== Homo sapiens MTHFR Methylenetetrahydrofolate reductase (NADPH) ==

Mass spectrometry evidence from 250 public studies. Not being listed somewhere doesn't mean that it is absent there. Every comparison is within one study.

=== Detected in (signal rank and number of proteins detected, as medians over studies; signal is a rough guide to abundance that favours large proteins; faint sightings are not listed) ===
  293T cells  no. 1700 of 7600 (1 study)
  Calu-3 cells  no. 1700 of 7400 (1 study)
  blood platelets  no. 1100 of 3200 (3 studies, 510 to 1500)
  293T cells (Homo sapiens with Severe acute respiratory syndrome coronavirus 2)  no. 1800 of 7600 (1 study)
  iPSC-derived microglia  no. 1900 of 6500 (3 studies, 1800 to 2100)
  GP2d cells  no. 2000 of 6700 (1 study)
  U1 cells (Homo sapiens with Human immunodeficiency virus 1)  no. 2000 of 6400 (1 study)
  mammary xenograft tumor (Homo sapiens with Mus musculus)  no. 2300 of 8100 (1 study)
  THP-1 macrophages (Homo sapiens with Vaccinia virus)  no. 2200 of 7200 (1 study)
  H460 cells  no. 2100 of 6500 (1 study)
  K562 cells  no. 2200 of 6900 (19 studies, middle half 1900 to 2600)
  platelets  no. 1700 of 3500 (4 studies, 1300 to 2100)
  LNCaP AI cells  no. 2400 of 6700 (1 study)
  Huh7 cells (Homo sapiens with Severe acute respiratory syndrome coronavirus 2)  no. 2600 of 7600 (1 study)
  SW1463 cells  no. 2700 of 8600 (1 study)
  OCI-Ly1 cells  no. 2600 of 7900 (1 study)
  stem cell-derived cardiomyocyte aggregates  no. 1900 of 4000 (1 study)
  choroid plexus organoids  no. 2500 of 6300 (1 study)
  colorectal cancer organoids  no. 2500 of 6200 (1 study)
  THP-1 macrophages  no. 2400 of 5500 (3 studies, 2000 to 3000)
  hematopoietic stem cells  no. 1900 of 3500 (1 study)
  intestinal organoid monolayers (Homo sapiens with microbial community)  no. 2600 of 6300 (1 study)
  Ewing sarcoma cells  no. 2800 of 7300 (1 study)
  patient-derived tumoroids  no. 2700 of 6600 (1 study)
  Ramos cells  no. 2800 of 6600 (3 studies, 2600 to 3600)
  monocyte-derived mature dendritic cells (Homo sapiens with Human alphaherpesvirus 2)  no. 2200 of 3900 (1 study)
  NCI-H929 cells  no. 3200 of 8500 (1 study)
  iPSC-derived neuronal cells  no. 3000 of 7600 (1 study)
  SW1990 cells  no. 3000 of 7000 (1 study)
  right atrial appendage  no. 2200 of 3900 (1 study)
  induced neurons  no. 3100 of 7600 (3 studies, 3000 to 4300)
  mature monocyte-derived dendritic cells  no. 2200 of 3800 (1 study)
  heart left ventricle  no. 3000 of 6800 (2 studies, 2800 to 3100)
  NALM-6 cells  no. 3300 of 8100 (1 study)
  iPSC-derived macrophages  no. 2800 of 6100 (2 studies, 1800 to 3800)
  monocyte-derived macrophages  no. 2800 of 5800 (4 studies, 2100 to 2900)
  colorectal tumor  no. 3600 of 10000 (1 study)
  JJN-3 cells  no. 3300 of 8400 (1 study)
  germinal vesicle oocytes  no. 2800 of 6000 (1 study)
  monocyte-derived mature dendritic cells  no. 2300 of 3900 (1 study)
  Caco-2 cells  no. 3100 of 7100 (2 studies, 2000 to 4200)
  breast tumor  no. 2800 of 5800 (2 studies, 1500 to 4100)
  HEK293T cells (Homo sapiens with Severe acute respiratory syndrome coronavirus 2)  no. 2700 of 5200 (1 study)
  U937 cells  no. 3100 of 6800 (2 studies, 2100 to 4100)
  telencephalic organoids  no. 2900 of 5900 (1 study)
  peripheral blood mononuclear cells  no. 3000 of 6300 (3 studies)
  microglia  no. 3200 of 7200 (1 study)
  cerebral organoids  no. 3300 of 7200 (4 studies, 1800 to 4100)
  mature monocyte-derived dendritic cells (Homo sapiens with human herpesvirus 2)  no. 2400 of 3800 (1 study)
  myocardium  no. 3100 of 6000 (1 study)
  kidney  no. 3200 of 6400 (1 study)
  iPSC-derived cortical neurons  no. 2900 of 5500 (2 studies, 1600 to 4300)
  differentiated neural progenitor cells  no. 3100 of 5900 (1 study)
  Huh7 cells  no. 3800 of 8700 (2 studies, 2300 to 5300)
  iPSC-derived neural cells  no. 3700 of 8300 (1 study)
  retinal pigment epithelium  no. 3500 of 7100 (1 study)
  KM12L4a cells  no. 3100 of 5600 (1 study)
  MRC-5 cells  no. 3300 of 5900 (1 study)
  SW480 cells  no. 3900 of 8500 (2 studies, 2400 to 5500)
  U2OS cells  no. 4100 of 9300 (2 studies, 4100 to 4200)
  K029A cells  no. 3500 of 6600 (1 study)
  Kasumi-1 cells  no. 2800 of 4200 (1 study)
  SH-SY5Y cells  no. 4200 of 9400 (3 studies, 3600 to 4500)
  organotypic epidermis  no. 3500 of 6700 (1 study)
  dermal microvascular endothelial cells  no. 3500 of 6700 (2 studies, 2800 to 4300)
  sperm  no. 3100 of 5000 (4 studies, 1900 to 3600)
  cortical organoids  no. 3100 of 4900 (3 studies, 1800 to 3900)
  iPSC-derived dopaminergic neurons  no. 4100 of 8800 (1 study)
  ovarian tumor  no. 3800 of 7700 (2 studies, 2300 to 5400)
  double-positive cells  no. 3300 of 5800 (1 study)
  MIA PaCa-2 cells  no. 3900 of 7800 (2 studies, 3800 to 4000)
  left ventricle  no. 3500 of 6200 (3 studies, 2300 to 4200)
  Jurkat cells  no. 3900 of 7600 (4 studies, 3500 to 4300)
  MEG-01 cells  no. 3800 of 7400 (1 study)
  MRC-5 cells (Homo sapiens with Simian adenovirus Y25 with Severe acute respiratory syndrome coronavirus 2)  no. 3500 of 5900 (1 study)
  UT-7 cells  no. 3400 of 5900 (1 study)
  left atrium  no. 3300 of 5300 (1 study)
  cancer cell lines  no. 3900 of 7300 (1 study)
  MV4-11 cells  no. 4100 of 8100 (2 studies, 3800 to 4500)
  PANC-1 cells  no. 4000 of 7500 (4 studies, 3000 to 4800)
  MCF10A cells  no. 4200 of 8300 (2 studies, 4000 to 4400)
  neural progenitor cells  no. 3500 of 5700 (1 study)
  kidney tubulointerstitium  no. 3800 of 6800 (1 study)
  DLD-1 cells  no. 4500 of 9300 (2 studies, 4300 to 4700)
  MEL202 R625G-DEG cells  no. 4200 of 7900 (1 study)
  brain organoids (Homo sapiens with Oropouche virus)  no. 3400 of 5200 (1 study)
  22Rv1 cells  no. 4000 of 7300 (1 study)
  right atrium  no. 3400 of 5200 (2 studies, 3300 to 3600)
  HEL92.1.7 cells  no. 3600 of 5800 (1 study)
  neurons  no. 3600 of 5800 (1 study)
  substantia nigra  no. 3500 of 5200 (1 study)
  MFM223 and MDA-MB-231 cells  no. 4000 of 6900 (1 study)
  iPSC-derived retinal pigment epithelium  no. 4200 of 7600 (1 study)
  MM.1S cells  no. 4200 of 7600 (2 studies, 4000 to 4500)
  HUVEC  no. 4600 of 8900 (2 studies)
  CD4+ CAR-T cells  no. 3500 of 5100 (1 study)
  intestinal epithelial cell monolayers  no. 3600 of 5500 (1 study)
  NIH:OVCAR-3 cells  no. 3400 of 4900 (1 study)
  colon goblet cells  no. 4000 of 6800 (1 study)
  SET-2 cells  no. 3800 of 5900 (1 study)
  liver endothelial cells  no. 4600 of 8400 (1 study)
  lentoid bodies  no. 4700 of 8700 (1 study)
  white matter  no. 4200 of 6900 (1 study)
  colon organoids  no. 4400 of 7400 (1 study)
  embryonic stem cells  no. 4900 of 9300 (2 studies, 4300 to 5400)
  GSC456 glioblastoma stem cells  no. 4200 of 7000 (1 study)
  cultured breast cell line  no. 4200 of 6900 (1 study)
  lung  no. 5000 of 9800 (2 studies, 3800 to 6300)
  OPM-2 cells  no. 4600 of 8100 (1 study)
  embryoid bodies  no. 4300 of 7200 (1 study)
  2-cell embryo  no. 4000 of 6100 (1 study)
  iPSC-derived neurons  no. 4600 of 8200 (2 studies, 3900 to 5400)
  pleura  no. 3800 of 5500 (1 study)
  liver  no. 4300 of 6900 (2 studies, 3300 to 5400)
  DAOY cells  no. 4400 of 7000 (1 study)
  SK-MEL-28 cells  no. 5500 of 11000 (1 study)
  renal proximal tubular epithelial cells  no. 4600 of 7500 (1 study)
  T-ALL cells  no. 4600 of 7500 (1 study)
  iPSC-derived midbrain dopaminergic neurons  no. 4400 of 6800 (2 studies, 4300 to 4400)
  cardiac endothelial cells  no. 4900 of 8400 (1 study)
  T-REx-293 cells  no. 5000 of 8900 (1 study)
  Flp-In T-REx 293 cells  no. 4800 of 8300 (1 study)
  kidney tubular epithelial cells  no. 5100 of 9200 (1 study)
  synovial membrane  no. 4400 of 7000 (1 study)
  HEK293 cells  no. 4700 of 7600 (10 studies, middle half 4100 to 4900)
  kidney cortex  no. 4200 of 6200 (1 study)
  renal proximal tubular epithelial cells (Homo sapiens with BK polyomavirus)  no. 4700 of 7500 (1 study)
  HEK293 Flp-In cells  no. 4900 of 8400 (1 study)
  lung endothelial cells  no. 5000 of 8500 (1 study)
  LM2 cells  no. 4600 of 7400 (1 study)
  prostate cancer cells  no. 5300 of 9600 (1 study)
  induced pluripotent stem cells  no. 4800 of 7800 (5 studies, 4200 to 6300)
  T47D cells  no. 4500 of 6900 (1 study)
  umbilical vein endothelial cells  no. 4500 of 6500 (1 study)
  kidney endothelial cells  no. 5100 of 8500 (1 study)
  enteroids  no. 4400 of 6300 (1 study)
  lymphoma cell lines  no. 5300 of 9100 (1 study)
  GAMG cells  no. 4500 of 6600 (1 study)
  cardiac organoids  no. 4500 of 6600 (1 study)
  HEK293T cells  no. 4800 of 7600 (11 studies, middle half 4500 to 4900)
  HT-29 cells  no. 5400 of 9400 (2 studies, 4600 to 6300)
  skin organoid epidermis  no. 4700 of 7100 (1 study)
  melanoma cells  no. 4900 of 7400 (1 study)
  HCT116 cells  no. 5200 of 8300 (3 studies, 3800 to 7400)
  BT-549 cells  no. 4900 of 7500 (1 study)
  Flp-In 293 cells  no. 5000 of 7700 (1 study)
  urothelial cells  no. 5000 of 7500 (1 study)
  foreskin fibroblasts  no. 4900 of 7200 (1 study)
  trophectoderm-like cells  no. 5400 of 8600 (1 study)
  urothelial cells (Homo sapiens with BK polyomavirus)  no. 5000 of 7500 (1 study)
  mobilized peripheral blood CD34+ cells  no. 5300 of 8300 (1 study)
  A549 cells  no. 5400 of 8700 (2 studies, 5100 to 5800)
  HMy2.C1R cells  no. 5100 of 7700 (1 study)
  aortic endothelial cells  no. 5400 of 8600 (1 study)
  brain endothelial cells  no. 5400 of 8500 (1 study)
  LP-1 cells  no. 5300 of 8100 (1 study)
  blood outgrowth endothelial cells  no. 5400 of 8300 (1 study)
  MDA-MB-231 cells  no. 5700 of 9400 (3 studies, 4500 to 6400)
  RC-K8 cells  no. 5200 of 7800 (1 study)
  NCI-H2030 cells  no. 5400 of 7900 (1 study)
  LNCaP cells  no. 5700 of 8800 (1 study)
  leukemic stem/progenitor cells  no. 5400 of 7800 (1 study)
  A375 cells  no. 5600 of 8100 (3 studies, 5000 to 6000)
  cultured cancer cells  no. 5700 of 8300 (1 study)
  PC-3 cells  no. 6000 of 9000 (1 study)
  SEM cells  no. 5700 of 8100 (1 study)
  LS180 cells  no. 6600 of 11000 (1 study)
  1321N1 cells  no. 7200 of 11000 (1 study)

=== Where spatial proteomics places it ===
  cytosol  SGBS preadipocytes, iNeurons
  endoplasmic reticulum  HEK293 cells

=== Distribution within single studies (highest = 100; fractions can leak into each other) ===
  pleura cancer cell lines 100, haematopoietic and lymphoid cancer cell lines 100, soft tissue cancer cell lines 70, stomach cancer cell lines 61, down to endometrium cancer cell lines 31
  HCC70 cells 100, BT-549 cells 76, HCC1569 cells 73, HCC1954 cells 72, down to SK-BR-3 cells 53
  HCC1419 cells 100, T47D cells 76, MDA-MB-157 cells 61, HCC38 cells 61, down to SUM149PT cells 42
  MDA-MB-453 cells 100, HCC2157 cells 94, SUM185PE cells 94, BT-549 cells 65, down to MDA-MB-468 cells 38
  MN-60 cells 100, TMD5 cells 77, COG-LL-394h cells 63, Kasumi-10 cells 58, down to HAL-01 cells 29
  HEK293T cells 100, U2OS cells 52, HCT116 cells 39, RPE1 cells 31
  K562 cells 100, Jurkat cells 49, NCI-H2030 cells 17, SK-MEL-2 cells 14, down to BLM cells 5
  SW1990 cells 100, PANC-1 cells 58, MIA PaCa-2 cells 33, HPAC cells 7, down to AsPC-1 cells 5
  MOLM-16 cells 100, K562 cells 69, NOMO-1 cells 12
  fractions of HEK293T cells: REEP5-positive ER membrane vesicles 100, microsomes 51, whole 26

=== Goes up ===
  22Rv1 prostate cancer cells vs benign RWPE-1 cells, both in MEM, in human 22Rv1 prostate cancer cells vs human RWPE-1 benign prostate epithelial cells: 1.5-fold (n=3)
  adrenocortical tumour vs normal adrenal tissue, in adrenal gland tissue from children: 1.5-fold (n=32)
  differentiated cells vs stem cells, in differentiated epithelial cells of human colon organoids grown in vitro vs stem cells of human colon organoids grown in vitro: 1.6-fold (n=3)
  cortical organoids (IDMA medium) vs undifferentiated iPSCs, in 10-week cortical organoids differentiated from human induced pluripotent stem cells vs human induced pluripotent stem cells (UCLiOO017-A-1 line): 2.2-fold (n=3)
  cortical organoids (BrainPhys medium) vs undifferentiated iPSCs, in 10-week cortical organoids differentiated from human induced pluripotent stem cells vs human induced pluripotent stem cells (UCLiOO017-A-1 line): 3-fold (n=3)
  FBL knockdown vs scrambled control, 96 h, in cultured human cells: 1.4-fold (n=3)
  14 days of differentiation (PBS) vs undifferentiated, in human neural stem cells differentiated in culture for 14 days vs human neural stem cells in culture: 1.7-fold (n=3)
  5 µM FRB44 vs untreated, in patient-derived GNS166 glioma stem cells cultured as adherent neural stem cell cultures: 1.7-fold (n=4)
  5 µM FRB56 vs untreated, in patient-derived GNS166 glioma stem cells cultured as adherent neural stem cell cultures: 1.9-fold (n=4)
  chronic heat stress 39 °C for 4 days vs 37 °C, wild type, in human HEK293T cells: 1.6-fold (n=3)
  14 days on 2D polystyrene vs day 0, in CD34-positive hematopoietic stem cells from mobilized peripheral blood of healthy donors, expanded in vitro: 2.1-fold (n=4)
  14 days on 3D PDMS scaffolds vs day 0, in CD34-positive hematopoietic stem cells from mobilized peripheral blood of healthy donors, expanded in vitro: 2.7-fold (n=4)
  day 11 vs day 7 of culture, in human hematopoietic stem cells cultured ex vivo: 2.1-fold (n=4)
  day 7 vs day 0 of differentiation, in human imBMEP-A immortalized bone marrow erythroid progenitor cells: 2.1-fold (n=8)
  serum starvation (0.01% FBS, 1 day) vs complete medium, in proliferative early-passage human IMR90 lung fibroblasts: 2.6-fold (n=3)
  Ngn2-induced neurons (18 days) vs hiPSCs, in human hiPSC-derived Ngn2-induced neurons vs human hiPSCs: 2.5-fold (n=2)
  day 2 vs day 0 of neuronal differentiation, in H9 human embryonic stem cells differentiating into induced neurons by NGN2 induction: 1.7-fold (n=2)
  day 4 vs day 0 of neuronal differentiation, in H9 human embryonic stem cells differentiating into induced neurons by NGN2 induction: 1.5-fold (n=2)
  day 8 vs day 0 of neuronal differentiation, in H9 human embryonic stem cells differentiating into induced neurons by NGN2 induction: 1.4-fold (n=2)
  day 10 vs day 0 of neuronal differentiation, in H9 human embryonic stem cells differentiating into induced neurons by NGN2 induction: 1.4-fold (n=2)
  day 12 vs day 0 of neuronal differentiation, in H9 human embryonic stem cells differentiating into induced neurons by NGN2 induction: 1.5-fold (n=2)
  day 7 of neuronal induction vs undifferentiated iPSCs, in human iPSC-derived cells carrying doxycycline-inducible NGN2, cultured feeder-free: 2.4-fold (n=3)
  day 14 of neuronal induction vs undifferentiated iPSCs, in human iPSC-derived cells carrying doxycycline-inducible NGN2, cultured feeder-free: 2.7-fold (n=3)
  day 60 vs day 5 of maturation, cTnC D65A mutant, in human iPSC-derived cardiomyocytes: quantified only in D65A day 60 flat (n=3)
  day 17 of differentiation vs day 0, in human induced pluripotent stem cells differentiated into keratinocytes in culture: 2.5-fold (n=5)
  day 7 of neuronal differentiation vs undifferentiated iPSCs, in human KOLF2.1J iPSCs differentiated into neurons in culture: 2-fold (n=5)
  day 10 of neuronal differentiation vs undifferentiated iPSCs, in human KOLF2.1J iPSCs differentiated into neurons in culture: 2.7-fold (n=5)
  day 14 of neuronal differentiation vs undifferentiated iPSCs, in human KOLF2.1J iPSCs differentiated into neurons in culture: 2.6-fold (n=5)
  day 21 of neuronal differentiation vs undifferentiated iPSCs, in human KOLF2.1J iPSCs differentiated into neurons in culture: 3.2-fold (n=5)
  day 28 of neuronal differentiation vs undifferentiated iPSCs, in human KOLF2.1J iPSCs differentiated into neurons in culture: 2.3-fold (n=5)
  day 3 vs day 0 of doxycycline-induced NGN3 differentiation, in human NGN3-inducible iPSC-derived neurons (NGN3m line) differentiated in culture: 1.5-fold (n=3)
  day 5 vs day 0 of doxycycline-induced NGN3 differentiation, in human NGN3-inducible iPSC-derived neurons (NGN3m line) differentiated in culture: 1.6-fold (n=3)
  day 21 of differentiation vs day 0 iPSCs, in human Ff-I01 iPSCs differentiated into hepatocyte-like cells in 2D culture: 1.6-fold (n=3)
  PMA vs untreated, in SNORD127-inactivated cells, in human K562 cells with SNORD127 gene inactivated: 1.6-fold (n=3)
  PMA vs untreated, in SNORD91A-inactivated cells, in human K562 cells with SNORD91A gene inactivated: 1.8-fold (n=4)
  ATP6V1E1 knockdown vs non-targeting control, in lysosomes isolated by Lyso-IP from human K562 CRISPRi cells (total lysosomal extract): 1.9-fold (n=3)
  differentiation day 2 (48 h) vs proliferating myoblasts (day -1), in immortalized human KM155C25 skeletal muscle satellite cells: 1.7-fold (n=3)
  differentiation day 3 (72 h) vs proliferating myoblasts (day -1), in immortalized human KM155C25 skeletal muscle satellite cells: 2.4-fold (n=3)
  differentiation day 4 (96 h) vs proliferating myoblasts (day -1), in immortalized human KM155C25 skeletal muscle satellite cells: 2.8-fold (n=3)
  LNCaP prostate cancer cells vs benign RWPE-1 cells, both in MEM, in human LNCaP prostate cancer cells vs human RWPE-1 benign prostate epithelial cells: 1.7-fold (n=3)
  10 nM R1881 vs ethanol vehicle, in human LNCaP cells grown in charcoal-stripped serum medium: 1.6-fold (n=3)
  long-term estrogen-deprived (LTED) vs parental, both serum-starved and unstimulated, in human MCF7 breast cancer cells: 1.6-fold (n=3)
  long-term estrogen-deprived (LTED) cells in their own estrogen-free medium vs parental cells in normal medium, in human MCF7 breast cancer cells: 1.8-fold (n=3)
  long-term estrogen deprivation vs parental regular medium, in human MCF7 breast cancer cells: 2.3-fold (n=3)
  day 10 vs day 1 of differentiation, with IGF1, in primary human myotubes differentiated in culture from skeletal muscle myoblasts in serum-free medium: 2.5-fold (n=4)
  DOT1L inhibitor plus EZH2 inhibitor vs DMSO, in human OCI-Ly18 diffuse large B cell lymphoma cells: 1.5-fold (n=4)
  sotorasib (5 days) vs DMSO, in human pancreatic ductal adenocarcinoma cells: 1.7-fold (n=3)
  JWJ-01-306 (5 days) vs DMSO, in human pancreatic ductal adenocarcinoma cells: 1.5-fold (n=3)
  day 59 duct-like organoids vs day 13 pancreatic progenitors, in pancreatic cells differentiated in vitro from human embryonic stem cell line HUES8: 1.7-fold (n=3)
  olaparib plus abiraterone vs olaparib alone (24 h), in patient-derived organoids from metastatic prostate cancer (line B110L): 1.6-fold (n=2)
  day 3 vs day 0 of neuronal induction, 2D culture, in human ReNcell neural stem cells differentiated into neurons: 1.7-fold (n=2)
  day 8 vs day 0 of neuronal induction, 2D culture, in human ReNcell neural stem cells differentiated into neurons: 2.4-fold (n=2)
  day 18 vs day 0 of neuronal induction, 2D culture, in human ReNcell neural stem cells differentiated into neurons: 1.9-fold (n=2)
  day 8 vs day 0 of neuronal induction, 3D culture, in human ReNcell neural stem cells differentiated into neurons: 1.6-fold (n=2)
  day 18 vs day 0 of neuronal induction, 3D culture, in human ReNcell neural stem cells differentiated into neurons: 1.5-fold (n=2)
  1 nM R1881 for 28 h vs DMSO, in human VCaP prostate cancer cells after 2 days in hormone-deprived medium: 2.1-fold (n=3)

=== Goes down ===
  riboflavin-deficient vs 1 µM riboflavin medium, 144 h, in human A375 melanoma cells: 2.4-fold (n=5)
  EBV infection (4 days) vs uninfected, in primary B cells isolated from human peripheral blood and cultured: 1.6-fold (n=3)
  EBV infection (7 days) vs uninfected, in primary B cells isolated from human peripheral blood and cultured: 1.6-fold (n=3)
  EBV infection (14 days) vs uninfected, in primary B cells isolated from human peripheral blood and cultured: 1.7-fold (n=3)
  EBV infection (28 days) vs uninfected, in primary B cells isolated from human peripheral blood and cultured: 1.8-fold (n=3)
  cysteine vs untreated, in human cultured cells: 1.5-fold (n=3)
  CB039 (24 h) vs DMSO, in human HCT-116 colon cancer cells: 2-fold (n=4)
  CB093 (24 h) vs DMSO, in human HCT-116 colon cancer cells: 1.7-fold (n=4)
  auxin-induced UPF1 depletion (12 h) vs DMSO, in human HCT116 cells with auxin-inducible degron-tagged UPF1: 1.5-fold (n=3)
  auxin-induced UPF1 depletion (24 h) vs DMSO, in human HCT116 cells with auxin-inducible degron-tagged UPF1: 1.9-fold (n=4)
  COX6B1 knockout vs wild type, in human HEK293 cells: 1.6-fold (n=3)
  sodium butyrate (0.5 mM, 5 days) vs undifferentiated, in human HL-60 clone 15 cells: 1.7-fold (n=4)
  DMAG-17 (3 days) vs untreated, in proliferative early-passage human IMR90 lung fibroblasts: 1.9-fold (n=3)
  passage 0 vs day 17 of differentiation, in human induced pluripotent stem cells differentiated into keratinocytes in culture: 2-fold (n=5)
  day 7 of differentiation vs day 0 iPSCs, in human Ff-I01 iPSCs differentiated into hepatocyte-like cells in 2D culture: 1.6-fold (n=3)
  chronic BRAF-inhibitor resistant vs parental, both DMSO-treated, in human K029A melanoma cells: 2.5-fold (n=3)
  fragile X syndrome vs control, in neurons differentiated from human pluripotent stem cells: 1.8-fold (n=4)
  retinoic acid in 10% FBS for 6 days vs undifferentiated, in human SH-SY5Y neuroblastoma cells: 2.3-fold (n=3)
  retinoic acid then retinoic acid plus TPA in 10% FBS for 6 days vs undifferentiated, in human SH-SY5Y neuroblastoma cells: 3-fold (n=3)
  temozolomide for 6 days vs untreated, in human U251 glioblastoma cells under continuous temozolomide treatment: 1.8-fold (n=5)
  reconditioning with whole blood vs decellularized, in tissue-engineered human veins: 1.4-fold (n=15)

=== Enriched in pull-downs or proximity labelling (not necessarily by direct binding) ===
  wild-type Sec61b pull-down vs control pull-down, in Sec61b pull-downs from human HEK293 cells: quantified only in Sec61b WT (n=2)
  wild-type Sec61b pull-down with ER stress-inducing drug vs control pull-down, in Sec61b pull-downs from human HEK293 cells: quantified only in Sec61b WT + drug (n=2)
  anti-Migfilin pull-down vs control IgG pull-down, in anti-Migfilin or control IgG immunoprecipitates from human KP4 pancreatic cancer cells: quantified only in Migfilin IP (n=3)
  TurboID-RPA2 with blue light vs TurboID-mCherry-Cry2 with blue light, in streptavidin pull-downs of biotinylated proteins from human U-2 OS cells expressing TurboID-RPA2-mCherry-Cry2 vs streptavidin pull-downs of biotinylated proteins from human U-2 OS cells expressing TurboID-mCherry-Cry2: 4.6-fold (n=6, technical repeats)
  TurboID-RPA2 dark vs TurboID-mCherry-Cry2 control, in streptavidin pull-downs of biotinylated proteins from human U-2 OS cells expressing TurboID-RPA2-mCherry-Cry2 vs streptavidin pull-downs of biotinylated proteins from human U-2 OS cells expressing TurboID-mCherry-Cry2: 2.4-fold (n=6, technical repeats)

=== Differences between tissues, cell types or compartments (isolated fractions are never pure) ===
  primary adipocytes vs stromal vascular fraction, in Homo sapiens: 3.9-fold higher (n=7)
  nucleus vs cytosol, resting cells, in Homo sapiens CD4+ T cells: 4.5-fold lower (n=3)
  membrane/organelle fraction vs cytosol, resting cells, in Homo sapiens CD4+ T cells: 2.8-fold lower (n=3)
  nuclear fraction vs cytoplasmic fraction, in Homo sapiens HEK293F cells: quantified only in cytoplasm input (n=4)
  microsomes vs cell lysate, in human HEK293T cells expressing cleavable epitope-tagged REEP5: 1.7-fold higher (n=3)

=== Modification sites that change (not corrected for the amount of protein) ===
  T34 phosphorylation (P42898): MRTX1257 (24 h) vs DMSO, in human NCI-H358 lung cancer cells: 1.3-fold higher (n=4)